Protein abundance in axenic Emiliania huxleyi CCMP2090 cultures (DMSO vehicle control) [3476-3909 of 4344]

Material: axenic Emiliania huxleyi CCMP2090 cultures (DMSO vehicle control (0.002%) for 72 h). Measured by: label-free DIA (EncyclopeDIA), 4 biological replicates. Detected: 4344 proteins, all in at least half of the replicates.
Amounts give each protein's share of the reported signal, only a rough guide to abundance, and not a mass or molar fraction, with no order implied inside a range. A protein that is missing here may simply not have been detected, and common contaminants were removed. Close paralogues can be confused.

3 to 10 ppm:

| gene | protein name |
| --- | --- |
| A0A0D3JX14 | Peptidase S53 domain-containing protein |
| ccs1 | Cytochrome c biogenesis protein Ccs1 |
| EHUX00137_LOCUS33474 | MaoC-like domain-containing protein |
| EHUX00137_LOCUS46492 | Hypoxanthine phosphoribosyltransferase |
| EMIHUDRAFT_100131 | Uncharacterized protein |
| EMIHUDRAFT_100162 | Vesicle-fusing ATPase |
| EMIHUDRAFT_102280 | Vacuolar ATPase assembly protein VMA22 |
| EMIHUDRAFT_102357 | Phospholipid-transporting ATPase |
| EMIHUDRAFT_102380 | Uncharacterized protein |
| EMIHUDRAFT_107054 | TRM5/TYW2-like N-terminal domain-containing protein |
| EMIHUDRAFT_110328 | Peptidase M16 |
| EMIHUDRAFT_110680 | N-acetyltransferase domain-containing protein |
| EMIHUDRAFT_112586 | Uncharacterized protein |
| EMIHUDRAFT_113281 | Uncharacterized protein |
| EMIHUDRAFT_113467 | CSD domain-containing protein |
| EMIHUDRAFT_114068 | Uncharacterized protein |
| EMIHUDRAFT_114884 | Protein kinase domain-containing protein |
| EMIHUDRAFT_117718 | Peptidyl-prolyl cis-trans isomerase |
| EMIHUDRAFT_118535 | Glycosyl transferase CAP10 domain-containing protein |
| EMIHUDRAFT_121304 | Uncharacterized protein |
| EMIHUDRAFT_123244 | Uncharacterized protein |
| EMIHUDRAFT_123915 | Uncharacterized protein |
| EMIHUDRAFT_193798 | SET domain-containing protein |
| EMIHUDRAFT_197297 | XTP/dITP diphosphatase |
| EMIHUDRAFT_205436 | Methyltransferase type 11 domain-containing protein |
| EMIHUDRAFT_205629 | Phosphoglycerate mutase |
| EMIHUDRAFT_207443 | non-specific serine/threonine protein kinase |
| EMIHUDRAFT_208114 | PDZ GRASP-type domain-containing protein |
| EMIHUDRAFT_209864 | KOW domain-containing protein |
| EMIHUDRAFT_210604 | Nucleolar protein 11 N-terminal domain-containing protein |
| EMIHUDRAFT_212568 | Ribosome biogenesis protein BOP1 homolog |
| EMIHUDRAFT_212798 | Ubiquitin thioesterase OTU |
| EMIHUDRAFT_214001 | Uncharacterized protein |
| EMIHUDRAFT_216801 | NAD-dependent epimerase/dehydratase domain-containing protein |
| EMIHUDRAFT_217074 | Nucleotide-diphospho-sugar transferase domain-containing protein |
| EMIHUDRAFT_220296 | Protein-tyrosine sulfotransferase |
| EMIHUDRAFT_222682 | AB hydrolase-1 domain-containing protein |
| EMIHUDRAFT_222736 | Protein OS9-like domain-containing protein |
| EMIHUDRAFT_224152 | GST C-terminal domain-containing protein |
| EMIHUDRAFT_225084 | Chromo domain-containing protein |
| EMIHUDRAFT_225894 | Protein kinase domain-containing protein |
| EMIHUDRAFT_226026 | Bromo domain-containing protein |
| EMIHUDRAFT_227792 | Exostosin GT47 domain-containing protein |
| EMIHUDRAFT_229183 | CSD domain-containing protein |
| EMIHUDRAFT_230800 | Threonyl/alanyl tRNA synthetase SAD domain-containing protein |
| EMIHUDRAFT_231395 | Ketoreductase domain-containing protein |
| EMIHUDRAFT_232391 | peptidylprolyl isomerase |
| EMIHUDRAFT_234948 | Uncharacterized protein |
| EMIHUDRAFT_235054 | Uncharacterized protein |
| EMIHUDRAFT_236593 | Uncharacterized protein |
| EMIHUDRAFT_237312 | Exonuclease domain-containing protein |
| EMIHUDRAFT_237390 | Zinc finger C2H2 LYAR-type domain-containing protein |
| EMIHUDRAFT_237879 | PH domain-containing protein |
| EMIHUDRAFT_243286 | Plastid lipid-associated protein/fibrillin conserved domain-containing protein |
| EMIHUDRAFT_246758 | Lon N-terminal domain-containing protein |
| EMIHUDRAFT_248313 | Uncharacterized protein |
| EMIHUDRAFT_259315 | Ribonucleotide reductase large subunit C-terminal domain-containing protein |
| EMIHUDRAFT_349421 | ZZ-type domain-containing protein |
| EMIHUDRAFT_349928 | EF-hand domain-containing protein |
| EMIHUDRAFT_352574 | SPRY domain-containing protein |
| EMIHUDRAFT_356652 | Transcription initiation factor TFIID subunit 10 |
| EMIHUDRAFT_357768 | Exoribonuclease phosphorolytic domain-containing protein |
| EMIHUDRAFT_360261 | LIM zinc-binding domain-containing protein |
| EMIHUDRAFT_365737 | SOUL heme-binding protein |
| EMIHUDRAFT_367496 | Uncharacterized protein |
| EMIHUDRAFT_369951 | 60S ribosomal export protein NMD3 |
| EMIHUDRAFT_415010 | RBR-type E3 ubiquitin transferase |
| EMIHUDRAFT_419042 | Uncharacterized protein |
| EMIHUDRAFT_420691 | RRM domain-containing protein |
| EMIHUDRAFT_420879 | RING-CH-type domain-containing protein |
| EMIHUDRAFT_424653 | Saccharopine dehydrogenase |
| EMIHUDRAFT_42512 | Chromodomain helicase DNA binding protein |
| EMIHUDRAFT_426133 | UTP-monosaccharide-1-phosphate uridylyltransferase |
| EMIHUDRAFT_430044 | RRM domain-containing protein |
| EMIHUDRAFT_430115 | Tyrosine specific protein phosphatases domain-containing protein |
| EMIHUDRAFT_430601 | ABC transporter |
| EMIHUDRAFT_432589 | Palmitoyl-protein thioesterase 1 |
| EMIHUDRAFT_432820 | Methyltransferase type 11 domain-containing protein |
| EMIHUDRAFT_433238 | peptidylprolyl isomerase |
| EMIHUDRAFT_433762 | Glutamate/phenylalanine/leucine/valine/L-tryptophan dehydrogenase C-terminal domain-containing protein |
| EMIHUDRAFT_434603 | PAS domain-containing protein |
| EMIHUDRAFT_435247 | Uncharacterized protein |
| EMIHUDRAFT_436006 | Threonylcarbamoyl-AMP synthase |
| EMIHUDRAFT_437104 | PPM-type phosphatase domain-containing protein |
| EMIHUDRAFT_438140 | glycerol kinase |
| EMIHUDRAFT_439065 | PCI domain-containing protein |
| EMIHUDRAFT_440309 | Membrane transport protein MMPL domain-containing protein |
| EMIHUDRAFT_442637 | Uncharacterized protein |
| EMIHUDRAFT_443247 | RRM domain-containing protein |
| EMIHUDRAFT_443944 | Uncharacterized protein |
| EMIHUDRAFT_444047 | Uncharacterized protein |
| EMIHUDRAFT_444079 | Uncharacterized protein |
| EMIHUDRAFT_445028 | ceramidase |
| EMIHUDRAFT_445938 | Uncharacterized protein |
| EMIHUDRAFT_447551 | Kringle domain-containing protein |
| EMIHUDRAFT_447572 | PNPLA domain-containing protein |
| EMIHUDRAFT_447814 | Protein kinase domain-containing protein |
| EMIHUDRAFT_448377 | Transcription initiation factor IIE subunit alpha N-terminal domain-containing protein |
| EMIHUDRAFT_449003 | Chaperone DnaK |
| EMIHUDRAFT_449481 | CS domain-containing protein |
| EMIHUDRAFT_449847 | Uncharacterized protein |
| EMIHUDRAFT_450592 | Uncharacterized protein |
| EMIHUDRAFT_450890 | Uncharacterized protein |
| EMIHUDRAFT_451556 | Mediator of DNA damage checkpoint protein 1 |
| EMIHUDRAFT_451704 | Sugar phosphate transporter domain-containing protein |
| EMIHUDRAFT_451730 | EH domain-containing protein |
| EMIHUDRAFT_451786 | ABC transporter domain-containing protein |
| EMIHUDRAFT_451789 | RING-CH-type domain-containing protein |
| EMIHUDRAFT_451876 | Exosome complex exonuclease |
| EMIHUDRAFT_451995 | PX domain-containing protein |
| EMIHUDRAFT_452061 | Nitronate monooxygenase domain-containing protein |
| EMIHUDRAFT_452495 | NAD(P)-binding domain-containing protein |
| EMIHUDRAFT_453298 | Ku domain-containing protein |
| EMIHUDRAFT_453363 | Pentacotripeptide-repeat region of PRORP domain-containing protein |
| EMIHUDRAFT_453703 | AB hydrolase-1 domain-containing protein |
| EMIHUDRAFT_453776 | Hemimethylated DNA-binding domain-containing protein |
| EMIHUDRAFT_453970 | Calcineurin-like phosphoesterase domain-containing protein |
| EMIHUDRAFT_454052 | Uncharacterized protein |
| EMIHUDRAFT_454151 | Uncharacterized protein |
| EMIHUDRAFT_456483 | Uncharacterized protein |
| EMIHUDRAFT_457326 | GHMP kinase N-terminal domain-containing protein |
| EMIHUDRAFT_457507 | PH domain-containing protein |
| EMIHUDRAFT_457682 | Kinesin light chain |
| EMIHUDRAFT_45876 | Uncharacterized protein |
| EMIHUDRAFT_463200 | Polymerase nucleotidyl transferase domain-containing protein |
| EMIHUDRAFT_463854 | BAR domain-containing protein |
| EMIHUDRAFT_465838 | SET domain-containing protein |
| EMIHUDRAFT_467394 | Tetratricopeptide repeat protein |
| EMIHUDRAFT_467542 | Peptidase S1 domain-containing protein |
| EMIHUDRAFT_468007 | Homeobox domain-containing protein |
| EMIHUDRAFT_468153 | CYRIA/CYRIB Rac1 binding domain-containing protein |
| EMIHUDRAFT_468548 | Uncharacterized protein |
| EMIHUDRAFT_468751 | Calpain catalytic domain-containing protein |
| EMIHUDRAFT_469086 | Uncharacterized protein |
| EMIHUDRAFT_469141 | Endonuclease/exonuclease/phosphatase domain-containing protein |
| EMIHUDRAFT_469836 | Uncharacterized protein |
| EMIHUDRAFT_470693 | Sulfotransferase domain-containing protein |
| EMIHUDRAFT_470725 | Dipeptidase |
| EMIHUDRAFT_471049 | Indole-3-glycerol-phosphate synthase |
| EMIHUDRAFT_471262 | Putative metacaspase protein |
| EMIHUDRAFT_60912 | Amidohydrolase-related domain-containing protein |
| EMIHUDRAFT_631935 | Rab-GAP TBC domain-containing protein |
| EMIHUDRAFT_65214 | peptide-methionine (S)-S-oxide reductase |
| EMIHUDRAFT_75462 | Putative alcohol dehydrogenase |
| EMIHUDRAFT_97513 | MMS19 nucleotide excision repair protein |
| EMIHUDRAFT_98205 | DNA2/NAM7 helicase-like C-terminal domain-containing protein |
| EMIHUDRAFT_98784 | Uncharacterized protein |
| EMIHUDRAFT_99559 | Atg6 BARA domain-containing protein |
| EMIHUDRAFT_99752 | Enoyl-CoA delta isomerase 1, mitochondrial |
| EMIHUDRAFT_99767 | Uncharacterized protein |
| NRT1 | Putative nitrate transporter |

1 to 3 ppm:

| gene | description |
| --- | --- |
| A0A0D3HYI0 | Uncharacterized protein |
| A0A0D3J5E7 | AAA+ ATPase domain-containing protein |
| A0A0D3JLE5 | C2 domain-containing protein |
| A0A0D3KDR8 | F5/8 type C domain-containing protein |
| ARPC3 | Actin-related protein 2/3 complex subunit 3 |
| ARPC4 | Actin related protein 2/3 complex subunit 4 |
| DQS1 | 3-dehydroquinate synthase |
| EHUX00137_LOCUS11582 | Uncharacterized protein |
| EHUX00137_LOCUS37508 | CinA C-terminal domain-containing protein |
| EHUX00137_LOCUS5930 | SCP domain-containing protein |
| EMIHUDRAFT_100320 | BING4 C-terminal domain-containing protein |
| EMIHUDRAFT_102015 | RecF/RecN/SMC N-terminal domain-containing protein |
| EMIHUDRAFT_103613 | Fibronectin type-III domain-containing protein |
| EMIHUDRAFT_104009 | Amine oxidase domain-containing protein |
| EMIHUDRAFT_106349 | Uncharacterized protein |
| EMIHUDRAFT_106715 | RAP domain-containing protein |
| EMIHUDRAFT_107459 | Uncharacterized protein |
| EMIHUDRAFT_107552 | PDZ domain-containing protein |
| EMIHUDRAFT_109287 | Sideroflexin |
| EMIHUDRAFT_110864 | Deacetylase sirtuin-type domain-containing protein |
| EMIHUDRAFT_111484 | Uncharacterized protein |
| EMIHUDRAFT_112252 | Uncharacterized protein |
| EMIHUDRAFT_113881 | Uncharacterized protein |
| EMIHUDRAFT_113901 | PH domain-containing protein |
| EMIHUDRAFT_114150 | Protein kinase domain-containing protein |
| EMIHUDRAFT_115308 | NADP-dependent oxidoreductase domain-containing protein |
| EMIHUDRAFT_115522 | HMA domain-containing protein |
| EMIHUDRAFT_117103 | GRIP domain-containing protein |
| EMIHUDRAFT_117348 | Glyoxalase |
| EMIHUDRAFT_117563 | beta-glucosidase |
| EMIHUDRAFT_118481 | RanBP2-type domain-containing protein |
| EMIHUDRAFT_118897 | Uncharacterized protein |
| EMIHUDRAFT_119427 | CS domain-containing protein |
| EMIHUDRAFT_120387 | Ubiquitin thioesterase OTU |
| EMIHUDRAFT_120756 | Proline racemase |
| EMIHUDRAFT_120839 | 4-hydroxyphenylpyruvate dioxygenase |
| EMIHUDRAFT_121059 | AMP deaminase |
| EMIHUDRAFT_121655 | Uncharacterized protein |
| EMIHUDRAFT_124931 | Uncharacterized protein |
| EMIHUDRAFT_194313 | Uncharacterized protein |
| EMIHUDRAFT_196475 | Fungal lipase-type domain-containing protein |
| EMIHUDRAFT_197126 | DUS-like FMN-binding domain-containing protein |
| EMIHUDRAFT_197879 | Cytochrome b5 heme-binding domain-containing protein |
| EMIHUDRAFT_199923 | Uncharacterized protein |
| EMIHUDRAFT_201560 | Uncharacterized protein |
| EMIHUDRAFT_202113 | Uncharacterized protein |
| EMIHUDRAFT_202342 | Uncharacterized protein |
| EMIHUDRAFT_202851 | 20S-pre-rRNA D-site endonuclease NOB1 |
| EMIHUDRAFT_203262 | N-acetyltransferase domain-containing protein |
| EMIHUDRAFT_203838 | Uncharacterized protein |
| EMIHUDRAFT_204032 | Uncharacterized protein |
| EMIHUDRAFT_204087 | Helicase ATP-binding domain-containing protein |
| EMIHUDRAFT_205539 | Cytochrome c oxidase copper chaperone |
| EMIHUDRAFT_205939 | Mitochondrial carrier protein |
| EMIHUDRAFT_205944 | Uncharacterized protein |
| EMIHUDRAFT_206896 | Uncharacterized protein |
| EMIHUDRAFT_207056 | Choline transporter-like protein |
| EMIHUDRAFT_208336 | LNS2/PITP domain-containing protein |
| EMIHUDRAFT_208710 | Fungal lipase-type domain-containing protein |
| EMIHUDRAFT_210380 | PH domain-containing protein |
| EMIHUDRAFT_211506 | Methyltransferase type 11 domain-containing protein |
| EMIHUDRAFT_213710 | Uncharacterized protein |
| EMIHUDRAFT_213721 | Sulfatase N-terminal domain-containing protein |
| EMIHUDRAFT_214098 | Uncharacterized protein |
| EMIHUDRAFT_215870 | Protein kinase domain-containing protein |
| EMIHUDRAFT_216316 | Uncharacterized protein |
| EMIHUDRAFT_216979 | NFACT RNA-binding domain-containing protein |
| EMIHUDRAFT_217376 | Uncharacterized protein |
| EMIHUDRAFT_220816 | Hydroxyproline O-arabinosyltransferase-like domain-containing protein |
| EMIHUDRAFT_222817 | DWNN domain-containing protein |
| EMIHUDRAFT_222903 | Calcineurin-like phosphoesterase domain-containing protein |
| EMIHUDRAFT_224570 | Aminopeptidase P N-terminal domain-containing protein |
| EMIHUDRAFT_225049 | Uncharacterized protein |
| EMIHUDRAFT_226481 | Transcription initiation factor TFIID subunit 9 |
| EMIHUDRAFT_227468 | Uncharacterized protein |
| EMIHUDRAFT_229109 | gamma-glutamylcyclotransferase |
| EMIHUDRAFT_229143 | Uncharacterized protein |
| EMIHUDRAFT_229451 | alkaline phosphatase |
| EMIHUDRAFT_230090 | Uncharacterized protein |
| EMIHUDRAFT_230999 | SRP54-type proteins GTP-binding domain-containing protein |
| EMIHUDRAFT_233138 | Uncharacterized protein |
| EMIHUDRAFT_234947 | Uncharacterized protein |
| EMIHUDRAFT_235011 | peptidylprolyl isomerase |
| EMIHUDRAFT_236524 | NADH:flavin oxidoreductase/NADH oxidase N-terminal domain-containing protein |
| EMIHUDRAFT_237027 | PABC domain-containing protein |
| EMIHUDRAFT_237278 | EGF-like domain-containing protein |
| EMIHUDRAFT_240774 | PFU domain-containing protein |
| EMIHUDRAFT_240920 | Uncharacterized protein |
| EMIHUDRAFT_241925 | Protein kinase domain-containing protein |
| EMIHUDRAFT_242514 | Phosphoglycerate mutase |
| EMIHUDRAFT_243150 | Uncharacterized protein |
| EMIHUDRAFT_244160 | J domain-containing protein |
| EMIHUDRAFT_244250 | Neurotransmitter-gated ion-channel ligand-binding domain-containing protein |
| EMIHUDRAFT_244445 | Glutathione S-transferase |
| EMIHUDRAFT_245118 | PDZ domain-containing protein |
| EMIHUDRAFT_246613 | diphthine methyl ester synthase |
| EMIHUDRAFT_247734 | PDZ domain-containing protein |
| EMIHUDRAFT_248022 | ABM domain-containing protein |
| EMIHUDRAFT_248361 | Inositol polyphosphate-related phosphatase domain-containing protein |
| EMIHUDRAFT_255445 | FAM192A/Fyv6 N-terminal domain-containing protein |
| EMIHUDRAFT_257955 | Uncharacterized protein |
| EMIHUDRAFT_309124 | GTP cyclohydrolase II |
| EMIHUDRAFT_311906 | Carboxypeptidase |
| EMIHUDRAFT_317180 | Uncharacterized protein |
| EMIHUDRAFT_349470 | Uncharacterized protein |
| EMIHUDRAFT_351345 | Uncharacterized protein |
| EMIHUDRAFT_353308 | Kelch domain-containing protein |
| EMIHUDRAFT_354911 | Protein kinase domain-containing protein |
| EMIHUDRAFT_355518 | Non-structural maintenance of chromosomes element 4 |
| EMIHUDRAFT_357137 | DUF6314 domain-containing protein |
| EMIHUDRAFT_358989 | Uncharacterized protein |
| EMIHUDRAFT_359202 | Uncharacterized protein |
| EMIHUDRAFT_361041 | Sortilin N-terminal domain-containing protein |
| EMIHUDRAFT_362345 | Putative endo-1,3(4)-beta-glucanase |
| EMIHUDRAFT_365031 | GTP-binding protein engB |
| EMIHUDRAFT_371630 | HhH-GPD domain-containing protein |
| EMIHUDRAFT_372079 | Nudix hydrolase domain-containing protein |
| EMIHUDRAFT_373460 | Class I SAM-dependent methyltransferase |
| EMIHUDRAFT_373640 | Headcase N-terminal domain-containing protein |
| EMIHUDRAFT_414359 | Pre-mRNA-splicing factor SLU7 |
| EMIHUDRAFT_414448 | tRNA uridine 5-carboxymethylaminomethyl modification enzyme mnmG |
| EMIHUDRAFT_418918 | Tr-type G domain-containing protein |
| EMIHUDRAFT_419006 | HRDC domain-containing protein |
| EMIHUDRAFT_419858 | DnaJ, heat shock 40 kDa protein |
| EMIHUDRAFT_420303 | RING-type domain-containing protein |
| EMIHUDRAFT_420773 | Clp1 C-terminal domain-containing protein |
| EMIHUDRAFT_421838 | DNA-directed RNA polymerases II 24 kDa polypeptide |
| EMIHUDRAFT_422004 | CCR4-NOT transcription complex subunit 11 |
| EMIHUDRAFT_422850 | RanBP2-type domain-containing protein |
| EMIHUDRAFT_423627 | Uncharacterized protein |
| EMIHUDRAFT_423880 | PITH domain-containing protein |
| EMIHUDRAFT_425099 | peptidylprolyl isomerase |
| EMIHUDRAFT_425873 | NADP-dependent oxidoreductase domain-containing protein |
| EMIHUDRAFT_426917 | Calmodulin |
| EMIHUDRAFT_427430 | Short chain dehydrogenase |
| EMIHUDRAFT_428965 | Phosphoglycerate mutase |
| EMIHUDRAFT_430746 | DNA-directed RNA polymerase subunit beta |
| EMIHUDRAFT_431771 | AAA+-type ATPase |
| EMIHUDRAFT_432014 | Uncharacterized protein |
| EMIHUDRAFT_432670 | DNL-type domain-containing protein |
| EMIHUDRAFT_433122 | Translation initiation factor 3 N-terminal domain-containing protein |
| EMIHUDRAFT_433971 | Ribosomal RNA-processing protein 40 |
| EMIHUDRAFT_434386 | Cytosolic Fe-S cluster assembly factor NUBP1 homolog |
| EMIHUDRAFT_435108 | EF-hand domain-containing protein |
| EMIHUDRAFT_435337 | Uncharacterized protein |
| EMIHUDRAFT_435737 | Uncharacterized protein |
| EMIHUDRAFT_435925 | IBR domain-containing protein |
| EMIHUDRAFT_436067 | Uncharacterized protein |
| EMIHUDRAFT_436135 | Uncharacterized protein |
| EMIHUDRAFT_436736 | Uncharacterized protein |
| EMIHUDRAFT_437368 | RRM domain-containing protein |
| EMIHUDRAFT_437891 | Tudor domain-containing protein |
| EMIHUDRAFT_438457 | Uncharacterized protein |
| EMIHUDRAFT_438547 | Uncharacterized protein |
| EMIHUDRAFT_438550 | Pre-mRNA-splicing factor 18 |
| EMIHUDRAFT_438842 | histidine kinase |
| EMIHUDRAFT_438894 | Putative serine protease |
| EMIHUDRAFT_439581 | Uncharacterized protein |
| EMIHUDRAFT_441011 | Beta-lactamase-related domain-containing protein |
| EMIHUDRAFT_441140 | Dephospho-CoA kinase |
| EMIHUDRAFT_441449 | Ubiquitin protein ligase |
| EMIHUDRAFT_441558 | Uncharacterized protein |
| EMIHUDRAFT_442004 | Xaa-Pro dipeptidyl-peptidase-like domain-containing protein |
| EMIHUDRAFT_442519 | Mevalonate kinase |
| EMIHUDRAFT_443543 | Uncharacterized protein |
| EMIHUDRAFT_444392 | Protein kinase domain-containing protein |
| EMIHUDRAFT_445072 | Phospholipase A2 |
| EMIHUDRAFT_445394 | Uncharacterized protein |
| EMIHUDRAFT_447579 | Uncharacterized protein |
| EMIHUDRAFT_447940 | Uncharacterized protein |
| EMIHUDRAFT_447970 | Carotenoid oxygenase |
| EMIHUDRAFT_448670 | Uncharacterized protein |
| EMIHUDRAFT_448732 | Uncharacterized protein |
| EMIHUDRAFT_449088 | Receptor L-domain domain-containing protein |
| EMIHUDRAFT_449655 | Ubiquitin carboxyl-terminal hydrolase |
| EMIHUDRAFT_449827 | Pentacotripeptide-repeat region of PRORP domain-containing protein |
| EMIHUDRAFT_449987 | Uncharacterized protein |
| EMIHUDRAFT_450040 | Uncharacterized protein |
| EMIHUDRAFT_450438 | PX domain-containing protein |
| EMIHUDRAFT_450724 | Uncharacterized protein |
| EMIHUDRAFT_450816 | C2 domain-containing protein |
| EMIHUDRAFT_450832 | Threonine synthase |
| EMIHUDRAFT_450869 | Sulfhydryl oxidase |
| EMIHUDRAFT_451626 | UBA domain-containing protein |
| EMIHUDRAFT_451702 | DNA mismatch repair proteins mutS family domain-containing protein |
| EMIHUDRAFT_451970 | Methyltransferase domain-containing protein |
| EMIHUDRAFT_452041 | ABC transporter domain-containing protein |
| EMIHUDRAFT_452091 | Immune mapped protein 2 N-terminal domain-containing protein |
| EMIHUDRAFT_452178 | Pro-apoptotic serine protease |
| EMIHUDRAFT_452862 | digalactosyldiacylglycerol synthase |
| EMIHUDRAFT_453180 | Prolyl endopeptidase |
| EMIHUDRAFT_453538 | Uncharacterized protein |
| EMIHUDRAFT_453908 | Uncharacterized protein |
| EMIHUDRAFT_454043 | PLA2c domain-containing protein |
| EMIHUDRAFT_454156 | Tyrosine specific protein phosphatases domain-containing protein |
| EMIHUDRAFT_454271 | Selenoprotein O |
| EMIHUDRAFT_454364 | Uncharacterized protein |
| EMIHUDRAFT_455385 | Hsp104 |
| EMIHUDRAFT_455418 | glyceraldehyde-3-phosphate dehydrogenase (NADP(+)) (phosphorylating) |
| EMIHUDRAFT_455543 | signal-recognition-particle GTPase |
| EMIHUDRAFT_455862 | Fe2OG dioxygenase domain-containing protein |
| EMIHUDRAFT_455974 | NADAR domain-containing protein |
| EMIHUDRAFT_456944 | Nuclear pore complex protein |
| EMIHUDRAFT_457045 | Uncharacterized protein |
| EMIHUDRAFT_457186 | Uncharacterized protein |
| EMIHUDRAFT_457547 | Uncharacterized protein |
| EMIHUDRAFT_457586 | LisH domain-containing protein |
| EMIHUDRAFT_457656 | Glycosyl transferase family 1 domain-containing protein |
| EMIHUDRAFT_458001 | Signal peptide peptidase |
| EMIHUDRAFT_458192 | PNPLA domain-containing protein |
| EMIHUDRAFT_458278 | DNA (cytosine-5-)-methyltransferase |
| EMIHUDRAFT_458322 | Uncharacterized protein |
| EMIHUDRAFT_458886 | AMP-dependent synthetase/ligase domain-containing protein |
| EMIHUDRAFT_459198 | Protein kinase domain-containing protein |
| EMIHUDRAFT_459412 | Uncharacterized protein |
| EMIHUDRAFT_459487 | Prolyl 4-hydroxylase alpha subunit domain-containing protein |
| EMIHUDRAFT_459578 | VWFA domain-containing protein |
| EMIHUDRAFT_459923 | Ubiquitin carboxyl-terminal hydrolase |
| EMIHUDRAFT_460171 | Uncharacterized protein |
| EMIHUDRAFT_460475 | Protein phosphatase |
| EMIHUDRAFT_461085 | GGDEF domain-containing protein |
| EMIHUDRAFT_461622 | Pentacotripeptide-repeat region of PRORP domain-containing protein |
| EMIHUDRAFT_461645 | Glycoside hydrolase family 2 catalytic domain-containing protein |
| EMIHUDRAFT_462015 | Uncharacterized protein |
| EMIHUDRAFT_462082 | RRM domain-containing protein |
| EMIHUDRAFT_462145 | Aminotransferase class V domain-containing protein |
| EMIHUDRAFT_462236 | WW domain-containing protein |
| EMIHUDRAFT_46225 | Uncharacterized protein |
| EMIHUDRAFT_462765 | Sulfhydryl oxidase |
| EMIHUDRAFT_462792 | PHD-type domain-containing protein |
| EMIHUDRAFT_463183 | fructose-bisphosphate aldolase |
| EMIHUDRAFT_463377 | Mitochondrial solute carrier protein |
| EMIHUDRAFT_464128 | Protein kinase domain-containing protein |
| EMIHUDRAFT_464376 | Uncharacterized protein |
| EMIHUDRAFT_464471 | Tudor domain-containing protein |
| EMIHUDRAFT_464657 | Amine oxidase domain-containing protein |
| EMIHUDRAFT_464979 | Structural maintenance of chromosomes protein 6 |
| EMIHUDRAFT_465131 | Holocytochrome c-type synthase |
| EMIHUDRAFT_465724 | Uncharacterized protein |
| EMIHUDRAFT_465781 | Uncharacterized protein |
| EMIHUDRAFT_465848 | C2H2-type domain-containing protein |
| EMIHUDRAFT_465854 | Uncharacterized protein |
| EMIHUDRAFT_466101 | Uncharacterized protein |
| EMIHUDRAFT_466318 | D-xylose 1-dehydrogenase (NADP(+), D-xylono-1,5-lactone-forming) |
| EMIHUDRAFT_466342 | Glycoside hydrolase family 2 catalytic domain-containing protein |
| EMIHUDRAFT_466458 | Nitroreductase domain-containing protein |
| EMIHUDRAFT_466578 | Myb-like domain-containing protein |
| EMIHUDRAFT_466745 | RNase III domain-containing protein |
| EMIHUDRAFT_469407 | Uncharacterized protein |
| EMIHUDRAFT_470001 | Abl-interactor homeo-domain homologous domain-containing protein |
| EMIHUDRAFT_470407 | Thioredoxin domain-containing protein |
| EMIHUDRAFT_470412 | ABC transporter domain-containing protein |
| EMIHUDRAFT_471687 | Uncharacterized protein |
| EMIHUDRAFT_48844 | Peptidyl-prolyl cis-trans isomerase |
| EMIHUDRAFT_52486 | ATP-dependent RNA helicase |
| EMIHUDRAFT_54068 | GHMP kinase N-terminal domain-containing protein |
| EMIHUDRAFT_54852 | Uroporphyrinogen-III synthase |
| EMIHUDRAFT_55007 | DNA/pantothenate metabolism flavoprotein C-terminal domain-containing protein |
| EMIHUDRAFT_557972 | Uncharacterized protein |
| EMIHUDRAFT_58586 | RRM domain-containing protein |
| EMIHUDRAFT_61223 | Putative mitochondrial elongation factor |
| EMIHUDRAFT_61243 | Sulfatase-modifying factor enzyme-like domain-containing protein |
| EMIHUDRAFT_62849 | Uncharacterized protein |
| EMIHUDRAFT_631895 | SEC7 domain-containing protein |
| EMIHUDRAFT_63678 | DNA-directed RNA polymerase subunit |
| EMIHUDRAFT_63705 | Pentacotripeptide-repeat region of PRORP domain-containing protein |
| EMIHUDRAFT_69125 | Ferredoxin |
| EMIHUDRAFT_69838 | Uncharacterized protein |
| EMIHUDRAFT_70127 | Uncharacterized protein |
| EMIHUDRAFT_70385 | Mitochondrial/chloroplast ribosomal protein L13 |
| EMIHUDRAFT_72437 | Uncharacterized protein |
| EMIHUDRAFT_95429 | Histone-lysine N-methyltransferase, H3 lysine-79 specific |
| EMIHUDRAFT_95507 | RAP domain-containing protein |
| EMIHUDRAFT_95567 | Sialidase domain-containing protein |
| EMIHUDRAFT_96138 | Glutathione S-transferase |
| EMIHUDRAFT_97305 | t-SNARE coiled-coil homology domain-containing protein |
| EMIHUDRAFT_97718 | WW domain-containing protein |
| EMIHUDRAFT_97800 | Carboxyl-terminal protease |
| NAD-ME_1 | Mitochondrial malic enzyme |
| PKS2 | Polyketide synthase |
| RME1B | RME1B, RME-1/EHD family protein |
| SEC1 | Sec1, SM superfamily protein |
| VAMP7-5 | Vesicle-associated membrane protein 7 |